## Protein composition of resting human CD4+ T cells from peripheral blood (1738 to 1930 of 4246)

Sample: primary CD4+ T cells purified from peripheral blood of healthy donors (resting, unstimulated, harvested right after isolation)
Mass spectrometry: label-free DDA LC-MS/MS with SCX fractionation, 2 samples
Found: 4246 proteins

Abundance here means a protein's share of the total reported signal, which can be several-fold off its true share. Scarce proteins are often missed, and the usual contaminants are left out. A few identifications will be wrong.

| rank | id | protein | abundance (ppm) | detected in |
| --- | --- | --- | --- | --- |
| 1738 | T22D4_HUMANTSC22domainfamilyprotein4 | TSC22 domain family protein 4 | 27 | 2/2 |
| 1739 | SPB1_HUMANpre-rRNA2'-O-riboseRNAmethyltr | pre-rRNA 2-O-ribose RNA methyltransferase FTSJ3 | 27 | 2/2 |
| 1740 | SAP18_HUMANHistonedeacetylasecomplexsubu | Histone deacetylase complex subunit SAP18 | 27 | 2/2 |
| 1741 | TIPRL_HUMANTIP41-likeprotein | TIP41-like protein | 27 | 2/2 |
| 1742 | YTDC1_HUMANYTHdomain-containingprotein1 | YTH domain-containing protein 1 | 27 | 2/2 |
| 1743 | GFRP_HUMANGTPcyclohydrolase1feedbackregu | GTP cyclohydrolase 1 feedback regulatory protein | 27 | 2/2 |
| 1744 | Titin |  | 27 | 1/2 |
| 1745 | CUTA_HUMANProteinCutA | Protein CutA | 26 | 2/2 |
| 1746 | HDAC2_HUMANHistonedeacetylase2 | Histone deacetylase 2 | 26 | 2/2 |
| 1747 | AP2S1_HUMANAP-2complexsubunitsigma | AP-2 complex subunit sigma | 26 | 2/2 |
| 1748 | NEMO_HUMANNF-kappa-Bessentialmodulator | NF-kappa-B essential modulator | 26 | 2/2 |
| 1749 | CHD3_HUMANChromodomain-helicase-DNA-bind | Chromodomain-helicase-DNA-binding protein 3 | 26 | 2/2 |
| 1750 | PQBP1_HUMANPolyglutamine-bindingprotein1 | Polyglutamine-binding protein 1 | 26 | 2/2 |
| 1751 | PRRC1_HUMANProteinPRRC1 | Protein PRRC1 | 26 | 2/2 |
| 1752 | A0A0J9YYD9 | Tudor domain-containing protein | 26 | 2/2 |
| 1753 | CYC_HUMANCytochromec | Cytochrome c | 26 | 2/2 |
| 1754 | FAH2A_HUMANFumarylacetoacetatehydrolased | Fumarylacetoacetate hydrolase domain-containing protein 2A | 26 | 2/2 |
| 1755 | GTR3_HUMANSolutecarrierfamily2 | Solute carrier family 2, facilitated glucose transporter member 3 | 26 | 2/2 |
| 1756 | HSP7E_HUMANHeatshock70kDaprotein14 | Heat shock 70 kDa protein 14 | 26 | 2/2 |
| 1757 | Erbin |  | 26 | 2/2 |
| 1758 | ITA6_HUMANIntegrinalpha-6 | Integrin alpha-6 | 26 | 2/2 |
| 1759 | P5CS_HUMANDelta-1-pyrroline-5-carboxylat | Delta-1-pyrroline-5-carboxylate synthase | 26 | 2/2 |
| 1760 | EI2BA_HUMANTranslationinitiationfactoreI | Translation initiation factor eIF-2B subunit alpha | 26 | 2/2 |
| 1761 | SMAP_HUMANSmallacidicprotein | Small acidic protein | 26 | 2/2 |
| 1762 | WDR12_HUMANRibosomebiogenesisproteinWDR1 | Ribosome biogenesis protein WDR12 | 26 | 2/2 |
| 1763 | TTC1_HUMANTetratricopeptiderepeatprotein | Tetratricopeptide repeat protein 1 | 26 | 2/2 |
| 1764 | GRAK_HUMANGranzymeK | Granzyme K | 25 | 2/2 |
| 1765 | PURA2_HUMANAdenylosuccinatesynthetaseiso | Adenylosuccinate synthetase isozyme 2 | 25 | 2/2 |
| 1766 | HDHD3_HUMANHaloaciddehalogenase-likehydr | Haloacid dehalogenase-like hydrolase domain-containing protein 3 | 25 | 2/2 |
| 1767 | NELFA_HUMANNegativeelongationfactorA | Negative elongation factor A | 25 | 2/2 |
| 1768 | ATPK_HUMANATPsynthasesubunitf | ATP synthase subunit f, mitochondrial | 25 | 2/2 |
| 1769 | ACDSB_HUMANShort/branchedchainspecificac | Short/branched chain specific acyl-CoA dehydrogenase, mitochondrial | 25 | 2/2 |
| 1770 | ATP5S_HUMANATPsynthasesubunits | ATP synthase subunit s, mitochondrial | 25 | 2/2 |
| 1771 | CLPP_HUMANATP-dependentClpproteaseproteo | ATP-dependent Clp protease proteolytic subunit, mitochondrial | 25 | 2/2 |
| 1772 | NTPCR_HUMANCancer-relatednucleoside-trip | Cancer-related nucleoside-triphosphatase | 25 | 2/2 |
| 1773 | MYO9B_HUMANUnconventionalmyosin-IXb | Unconventional myosin-IXb | 25 | 2/2 |
| 1774 | MNDA_HUMANMyeloidcellnucleardifferentiat | Myeloid cell nuclear differentiation antigen | 25 | 2/2 |
| 1775 | LTOR1_HUMANRagulatorcomplexproteinLAMTOR | Ragulator complex protein LAMTOR1 | 25 | 2/2 |
| 1776 | PELP1_HUMANProline- | Proline-, glutamic acid- and leucine-rich protein 1 | 25 | 2/2 |
| 1777 | AP1B1_HUMANAP-1complexsubunitbeta-1 | AP-1 complex subunit beta-1 | 25 | 2/2 |
| 1778 | P66B_HUMANTranscriptionalrepressorp66-be | Transcriptional repressor p66-beta | 25 | 2/2 |
| 1779 | NDUS8_HUMANNADHdehydrogenase[ubiquinone] | NADH dehydrogenase [ubiquinone] iron-sulfur protein 8, mitochondrial | 25 | 2/2 |
| 1780 | NOC2L_HUMANNucleolarcomplexprotein2homol | Nucleolar complex protein 2 homolog | 25 | 2/2 |
| 1781 | STT3A_HUMANDolichyl-diphosphooligosaccha | Dolichyl-diphosphooligosaccharide--protein glycosyltransferase subunit STT3A | 25 | 2/2 |
| 1782 | TBL3_HUMANTransducinbeta-likeprotein3 | Transducin beta-like protein 3 | 25 | 2/2 |
| 1783 | INP4A_HUMANTypeIinositol3 | Type I inositol 3,4-bisphosphate 4-phosphatase | 25 | 2/2 |
| 1784 | CAH5B_HUMANCarbonicanhydrase5B | Carbonic anhydrase 5B, mitochondrial | 25 | 2/2 |
| 1785 | CARF_HUMANCDKN2A-interactingprotein | CDKN2A-interacting protein | 25 | 2/2 |
| 1786 | NU160_HUMANNuclearporecomplexproteinNup1 | Nuclear pore complex protein Nup160 | 25 | 2/2 |
| 1787 | PSD4_HUMANPHandSEC7domain-containingprot | PH and SEC7 domain-containing protein 4 | 25 | 2/2 |
| 1788 | Syntenin-1 |  | 25 | 2/2 |
| 1789 | NCBP2_HUMANNuclearcap-bindingproteinsubu | Nuclear cap-binding protein subunit 2 | 25 | 2/2 |
| 1790 | SEM4D_HUMANSemaphorin-4D | Semaphorin-4D | 25 | 2/2 |
| 1791 | LEF1_HUMANLymphoidenhancer-bindingfactor | Lymphoid enhancer-binding factor 1 | 25 | 2/2 |
| 1792 | RUNX3_HUMANRunt-relatedtranscriptionfact | Runt-related transcription factor 3 | 25 | 2/2 |
| 1793 | MFAP1_HUMANMicrofibrillar-associatedprot | Microfibrillar-associated protein 1 | 25 | 2/2 |
| 1794 | ARHG7_HUMANRhoguaninenucleotideexchangef | Rho guanine nucleotide exchange factor 7 | 25 | 2/2 |
| 1795 | TP8L2_HUMANTumornecrosisfactoralpha-indu | Tumor necrosis factor alpha-induced protein 8-like protein 2 | 25 | 1/2 |
| 1796 | FXR1_HUMANFragileXmentalretardationsyndr | Fragile X mental retardation syndrome-related protein 1 | 25 | 2/2 |
| 1797 | BROX_HUMANBRO1domain-containingproteinBR | BRO1 domain-containing protein BROX | 25 | 2/2 |
| 1798 | MAGT1_HUMANMagnesiumtransporterprotein1 | Magnesium transporter protein 1 | 25 | 2/2 |
| 1799 | KGUA_HUMANGuanylatekinase | Guanylate kinase | 24 | 2/2 |
| 1800 | STML2_HUMANStomatin-likeprotein2 | Stomatin-like protein 2, mitochondrial | 24 | 2/2 |
| 1801 | TIRR_HUMANTudor-interactingrepairregulat | Tudor-interacting repair regulator protein | 24 | 2/2 |
| 1802 | SC16A_HUMANProteintransportproteinSec16A | Protein transport protein Sec16A | 24 | 2/2 |
| 1803 | P66A_HUMANTranscriptionalrepressorp66-al | Transcriptional repressor p66-alpha | 24 | 2/2 |
| 1804 | RAB1A_HUMANRas-relatedproteinRab-1A | Ras-related protein Rab-1A | 24 | 2/2 |
| 1805 | PDCL3_HUMANPhosducin-likeprotein3 | Phosducin-like protein 3 | 24 | 2/2 |
| 1806 | RBM10_HUMANRNA-bindingprotein10 | RNA-binding protein 10 | 24 | 2/2 |
| 1807 | CK098_HUMANUncharacterizedproteinC11orf9 | Uncharacterized protein C11orf98 | 24 | 2/2 |
| 1808 | RBBP5_HUMANRetinoblastoma-bindingprotein | Retinoblastoma-binding protein 5 | 24 | 2/2 |
| 1809 | UMPS_HUMANUridine5'-monophosphatesynthas | Uridine 5-monophosphate synthase | 24 | 2/2 |
| 1810 | MYADM_HUMANMyeloid-associateddifferentia | Myeloid-associated differentiation marker | 24 | 2/2 |
| 1811 | RU2B_HUMANU2smallnuclearribonucleoprotei | U2 small nuclear ribonucleoprotein B | 24 | 2/2 |
| 1812 | PCKGM_HUMANPhosphoenolpyruvatecarboxykin | Phosphoenolpyruvate carboxykinase | 24 | 2/2 |
| 1813 | PRPK_HUMANEKC/KEOPScomplexsubunitTP53RK | EKC/KEOPS complex subunit TP53RK | 24 | 2/2 |
| 1814 | ATPMD_HUMANATPsynthasemembranesubunitDAP | ATP synthase membrane subunit DAPIT, mitochondrial | 24 | 2/2 |
| 1815 | AIMP2_HUMANAminoacyltRNAsynthasecomplex- | Aminoacyl tRNA synthase complex-interacting multifunctional protein 2 | 24 | 2/2 |
| 1816 | PRP16_HUMANPre-mRNA-splicingfactorATP-de | Pre-mRNA-splicing factor ATP-dependent RNA helicase PRP16 | 24 | 2/2 |
| 1817 | TRRAP_HUMANTransformation/transcriptiond | Transformation/transcription domain-associated protein | 24 | 2/2 |
| 1818 | CSN3_HUMANCOP9signalosomecomplexsubunit3 | COP9 signalosome complex subunit 3 | 24 | 2/2 |
| 1819 | AAPK1_HUMAN5'-AMP-activatedproteinkinase | 5-AMP-activated protein kinase catalytic subunit alpha-1 | 24 | 2/2 |
| 1820 | HDAC6_HUMANHistonedeacetylase6 | Histone deacetylase 6 | 24 | 1/2 |
| 1821 | CSTF1_HUMANCleavagestimulationfactorsubu | Cleavage stimulation factor subunit 1 | 24 | 2/2 |
| 1822 | NMI_HUMANN-myc-interactor | N-myc-interactor | 24 | 2/2 |
| 1823 | UBE2Z_HUMANUbiquitin-conjugatingenzymeE2 | Ubiquitin-conjugating enzyme E2 Z | 24 | 2/2 |
| 1824 | CHM4B_HUMANChargedmultivesicularbodyprot | Charged multivesicular body protein 4b | 24 | 2/2 |
| 1825 | KPRA_HUMANPhosphoribosylpyrophosphatesyn | Phosphoribosyl pyrophosphate synthase-associated protein 1 | 23 | 2/2 |
| 1826 | UB2L6_HUMANUbiquitin/ISG15-conjugatingen | Ubiquitin/ISG15-conjugating enzyme E2 L6 | 23 | 2/2 |
| 1827 | UBE2O_HUMAN(E3-independent)E2ubiquitin-c | (E3-independent) E2 ubiquitin-conjugating enzyme | 23 | 2/2 |
| 1828 | CSTF2_HUMANCleavagestimulationfactorsubu | Cleavage stimulation factor subunit 2 | 23 | 2/2 |
| 1829 | MARK2_HUMANSerine/threonine-proteinkinas | Serine/threonine-protein kinase MARK2 | 23 | 2/2 |
| 1830 | TAOK3_HUMANSerine/threonine-proteinkinas | Serine/threonine-protein kinase TAO3 | 23 | 2/2 |
| 1831 | STAG1_HUMANCohesinsubunitSA-1 | Cohesin subunit SA-1 | 23 | 2/2 |
| 1832 | DGKZ_HUMANDiacylglycerolkinasezeta | Diacylglycerol kinase zeta | 23 | 2/2 |
| 1833 | Importin-7 |  | 23 | 2/2 |
| 1834 | TACT_HUMANT-cellsurfaceproteintactile | T-cell surface protein tactile | 23 | 2/2 |
| 1835 | SP3_HUMANTranscriptionfactorSp3 | Transcription factor Sp3 | 23 | 2/2 |
| 1836 | COASY_HUMANBifunctionalcoenzymeAsynthase | Bifunctional coenzyme A synthase | 23 | 2/2 |
| 1837 | STK24_HUMANSerine/threonine-proteinkinas | Serine/threonine-protein kinase 24 | 23 | 2/2 |
| 1838 | THOP1_HUMANThimetoligopeptidase | Thimet oligopeptidase | 23 | 2/2 |
| 1839 | B3A2_HUMANAnionexchangeprotein2 | Anion exchange protein 2 | 23 | 2/2 |
| 1840 | NDUB7_HUMANNADHdehydrogenase[ubiquinone] | NADH dehydrogenase [ubiquinone] 1 beta subcomplex subunit 7 | 23 | 2/2 |
| 1841 | PHF1_HUMANPHDfingerprotein1 | PHD finger protein 1 | 23 | 2/2 |
| 1842 | BCCIP_HUMANBRCA2andCDKN1A-interactingpro | BRCA2 and CDKN1A-interacting protein | 23 | 2/2 |
| 1843 | HIBCH_HUMAN3-hydroxyisobutyryl-CoAhydrol | 3-hydroxyisobutyryl-CoA hydrolase, mitochondrial | 23 | 2/2 |
| 1844 | SPHM_HUMANN-sulphoglucosaminesulphohydro | N-sulphoglucosamine sulphohydrolase | 23 | 2/2 |
| 1845 | BTF3_HUMANTranscriptionfactorBTF3 | Transcription factor BTF3 | 23 | 2/2 |
| 1846 | SRPRA_HUMANSignalrecognitionparticlerece | Signal recognition particle receptor subunit alpha | 23 | 2/2 |
| 1847 | WDR3_HUMANWDrepeat-containingprotein3 | WD repeat-containing protein 3 | 23 | 2/2 |
| 1848 | CCD58_HUMANCoiled-coildomain-containingp | Coiled-coil domain-containing protein 58 | 23 | 2/2 |
| 1849 | Caprin-1 |  | 23 | 2/2 |
| 1850 | TF2B_HUMANTranscriptioninitiationfactorI | Transcription initiation factor IIB | 23 | 2/2 |
| 1851 | ACTG_HUMANActin | Actin, cytoplasmic 2 | 23 | 1/2 |
| 1852 | ZC3H6_HUMANZincfingerCCCHdomain-containi | Zinc finger CCCH domain-containing protein 6 | 23 | 1/2 |
| 1853 | CSDE1_HUMANColdshockdomain-containingpro | Cold shock domain-containing protein E1 | 23 | 2/2 |
| 1854 | GDS1_HUMANRap1GTPase-GDPdissociationstim | Rap1 GTPase-GDP dissociation stimulator 1 | 23 | 2/2 |
| 1855 | AQR_HUMANRNAhelicaseaquarius | RNA helicase aquarius | 23 | 2/2 |
| 1856 | GOGA3_HUMANGolginsubfamilyAmember3 | Golgin subfamily A member 3 | 23 | 2/2 |
| 1857 | NAA50_HUMANN-alpha-acetyltransferase50 | N-alpha-acetyltransferase 50 | 23 | 2/2 |
| 1858 | HDGR2_HUMANHepatoma-derivedgrowthfactor- | Hepatoma-derived growth factor-related protein 2 | 23 | 2/2 |
| 1859 | NCK1_HUMANCytoplasmicproteinNCK1 | Cytoplasmic protein NCK1 | 23 | 2/2 |
| 1860 | PGM2L_HUMANGlucose1 | Glucose 1,6-bisphosphate synthase | 23 | 2/2 |
| 1861 | AP3B1_HUMANAP-3complexsubunitbeta-1 | AP-3 complex subunit beta-1 | 23 | 2/2 |
| 1862 | GALD1_HUMANGlutamineamidotransferase-lik | Glutamine amidotransferase-like class 1 domain-containing protein 1 | 23 | 2/2 |
| 1863 | SNF5_HUMANSWI/SNF-relatedmatrix-associat | SWI/SNF-related matrix-associated actin-dependent regulator of chromatin subfamily B member 1 | 23 | 2/2 |
| 1864 | HEM6_HUMANOxygen-dependentcoproporphyrin | Oxygen-dependent coproporphyrinogen-III oxidase, mitochondrial | 22 | 2/2 |
| 1865 | C19L1_HUMANCWF19-likeprotein1 | CWF19-like protein 1 | 22 | 2/2 |
| 1866 | AN13A_HUMANAnkyrinrepeatdomain-containin | Ankyrin repeat domain-containing protein 13A | 22 | 2/2 |
| 1867 | GEMI5_HUMANGem-associatedprotein5 | Gem-associated protein 5 | 22 | 2/2 |
| 1868 | CHM1A_HUMANChargedmultivesicularbodyprot | Charged multivesicular body protein 1a | 22 | 2/2 |
| 1869 | ECI1_HUMANEnoyl-CoAdeltaisomerase1 | Enoyl-CoA delta isomerase 1, mitochondrial | 22 | 2/2 |
| 1870 | LICH_HUMANLysosomalacidlipase/cholestery | Lysosomal acid lipase/cholesteryl ester hydrolase | 22 | 2/2 |
| 1871 | ODB2_HUMANLipoamideacyltransferasecompon | Lipoamide acyltransferase component of branched-chain alpha-keto acid dehydrogenase complex, mitochondrial | 22 | 2/2 |
| 1872 | DEN1C_HUMANDENNdomain-containingprotein1 | DENN domain-containing protein 1C | 22 | 2/2 |
| 1873 | CCS_HUMANCopperchaperoneforsuperoxidedis | Copper chaperone for superoxide dismutase | 22 | 2/2 |
| 1874 | DNLI1_HUMANDNAligase1 | DNA ligase 1 | 22 | 2/2 |
| 1875 | SCYL1_HUMANN-terminalkinase-likeprotein | N-terminal kinase-like protein | 22 | 2/2 |
| 1876 | TBCD5_HUMANTBC1domainfamilymember5 | TBC1 domain family member 5 | 22 | 2/2 |
| 1877 | NU188_HUMANNucleoporinNUP188homolog | Nucleoporin NUP188 homolog | 22 | 2/2 |
| 1878 | CPT1A_HUMANCarnitineO-palmitoyltransfera | Carnitine O-palmitoyltransferase 1, liver isoform | 22 | 2/2 |
| 1879 | PIPNA_HUMANPhosphatidylinositoltransferp | Phosphatidylinositol transfer protein alpha isoform | 22 | 2/2 |
| 1880 | CSN8_HUMANCOP9signalosomecomplexsubunit8 | COP9 signalosome complex subunit 8 | 22 | 2/2 |
| 1881 | CD97_HUMANCD97antigen | CD97 antigen | 22 | 2/2 |
| 1882 | UBP15_HUMANUbiquitincarboxyl-terminalhyd | Ubiquitin carboxyl-terminal hydrolase 15 | 22 | 2/2 |
| 1883 | SYPL1_HUMANSynaptophysin-likeprotein1 | Synaptophysin-like protein 1 | 22 | 2/2 |
| 1884 | NC2B_HUMANProteinDr1 | Protein Dr1 | 22 | 2/2 |
| 1885 | NDRG3_HUMANProteinNDRG3 | Protein NDRG3 | 22 | 2/2 |
| 1886 | TM9S3_HUMANTransmembrane9superfamilymemb | Transmembrane 9 superfamily member 3 | 22 | 2/2 |
| 1887 | PUR1_HUMANAmidophosphoribosyltransferase | Amidophosphoribosyltransferase | 22 | 2/2 |
| 1888 | ZFPL1_HUMANZincfingerprotein-like1 | Zinc finger protein-like 1 | 22 | 2/2 |
| 1889 | PFKAM_HUMANATP-dependent6-phosphofructok | ATP-dependent 6-phosphofructokinase, muscle type | 22 | 2/2 |
| 1890 | 4F2_HUMAN4F2cell-surfaceantigenheavychai | 4F2 cell-surface antigen heavy chain | 22 | 2/2 |
| 1891 | PP4R2_HUMANSerine/threonine-proteinphosp | Serine/threonine-protein phosphatase 4 regulatory subunit 2 | 22 | 2/2 |
| 1892 | GRAP_HUMANGRB2-relatedadapterprotein | GRB2-related adapter protein | 22 | 2/2 |
| 1893 | HERC4_HUMANProbableE3ubiquitin-proteinli | Probable E3 ubiquitin-protein ligase HERC4 | 22 | 2/2 |
| 1894 | SLIRP_HUMANSRAstem-loop-interactingRNA-b | SRA stem-loop-interacting RNA-binding protein, mitochondrial | 22 | 2/2 |
| 1895 | DJC11_HUMANDnaJhomologsubfamilyCmember11 | DnaJ homolog subfamily C member 11 | 22 | 2/2 |
| 1896 | NDUS5_HUMANNADHdehydrogenase[ubiquinone] | NADH dehydrogenase [ubiquinone] iron-sulfur protein 5 | 22 | 2/2 |
| 1897 | Malectin |  | 22 | 2/2 |
| 1898 | MCCA_HUMANMethylcrotonoyl-CoAcarboxylase | Methylcrotonoyl-CoA carboxylase subunit alpha, mitochondrial | 22 | 2/2 |
| 1899 | IKKB_HUMANInhibitorofnuclearfactorkappa- | Inhibitor of nuclear factor kappa-B kinase subunit beta | 22 | 2/2 |
| 1900 | ZCH18_HUMANZincfingerCCCHdomain-containi | Zinc finger CCCH domain-containing protein 18 | 22 | 2/2 |
| 1901 | SYF1_HUMANPre-mRNA-splicingfactorSYF1 | Pre-mRNA-splicing factor SYF1 | 21 | 2/2 |
| 1902 | THEM4_HUMANAcyl-coenzymeAthioesteraseTHE | Acyl-coenzyme A thioesterase THEM4 | 21 | 2/2 |
| 1903 | EXOS7_HUMANExosomecomplexcomponentRRP42 | Exosome complex component RRP42 | 21 | 2/2 |
| 1904 | U3IP2_HUMANU3smallnucleolarRNA-interacti | U3 small nucleolar RNA-interacting protein 2 | 21 | 2/2 |
| 1905 | PHF6_HUMANPHDfingerprotein6 | PHD finger protein 6 | 21 | 2/2 |
| 1906 | NFS1_HUMANCysteinedesulfurase | Cysteine desulfurase, mitochondrial | 21 | 2/2 |
| 1907 | SCLY_HUMANSelenocysteinelyase | Selenocysteine lyase | 21 | 2/2 |
| 1908 | THOC6_HUMANTHOcomplexsubunit6homolog | THO complex subunit 6 homolog | 21 | 2/2 |
| 1909 | GRAA_HUMANGranzymeA | Granzyme A | 21 | 2/2 |
| 1910 | TOM1_HUMANTargetofMybprotein1 | Target of Myb protein 1 | 21 | 2/2 |
| 1911 | ABCB7_HUMANATP-bindingcassettesub-family | ATP-binding cassette sub-family B member 7, mitochondrial | 21 | 2/2 |
| 1912 | CHM4A_HUMANChargedmultivesicularbodyprot | Charged multivesicular body protein 4a | 21 | 2/2 |
| 1913 | PFD5_HUMANPrefoldinsubunit5 | Prefoldin subunit 5 | 21 | 2/2 |
| 1914 | BOP1_HUMANRibosomebiogenesisproteinBOP1 | Ribosome biogenesis protein BOP1 | 21 | 2/2 |
| 1915 | ARI1A_HUMANAT-richinteractivedomain-cont | AT-rich interactive domain-containing protein 1A | 21 | 2/2 |
| 1916 | TPPC3_HUMANTraffickingproteinparticlecom | Trafficking protein particle complex subunit 3 | 21 | 2/2 |
| 1917 | NDUS7_HUMANNADHdehydrogenase[ubiquinone] | NADH dehydrogenase [ubiquinone] iron-sulfur protein 7, mitochondrial | 21 | 2/2 |
| 1918 | VAPB_HUMANVesicle-associatedmembraneprot | Vesicle-associated membrane protein-associated protein B/C | 21 | 2/2 |
| 1919 | MYG1_HUMANUPF0160proteinMYG1 | UPF0160 protein MYG1, mitochondrial | 21 | 2/2 |
| 1920 | FIS1_HUMANMitochondrialfission1protein | Mitochondrial fission 1 protein | 21 | 2/2 |
| 1921 | Peflin |  | 21 | 2/2 |
| 1922 | PYRG1_HUMANCTPsynthase1 | CTP synthase 1 | 21 | 2/2 |
| 1923 | PAR10_HUMANProteinmono-ADP-ribosyltransf | Protein mono-ADP-ribosyltransferase PARP10 | 21 | 2/2 |
| 1924 | TF3C1_HUMANGeneraltranscriptionfactor3Cp | General transcription factor 3C polypeptide 1 | 21 | 2/2 |
| 1925 | GSH1_HUMANGlutamate--cysteineligasecatal | Glutamate--cysteine ligase catalytic subunit | 21 | 2/2 |
| 1926 | SNP23_HUMANSynaptosomal-associatedprotei | Synaptosomal-associated protein 23 | 21 | 2/2 |
| 1927 | JAGN1_HUMANProteinjagunalhomolog1 | Protein jagunal homolog 1 | 21 | 2/2 |
| 1928 | SF3B5_HUMANSplicingfactor3Bsubunit5 | Splicing factor 3B subunit 5 | 21 | 2/2 |
| 1929 | MPP10_HUMANU3smallnucleolarribonucleopro | U3 small nucleolar ribonucleoprotein protein MPP10 | 21 | 2/2 |
| 1930 | THMS2_HUMANProteinTHEMIS2 | Protein THEMIS2 | 21 | 2/2 |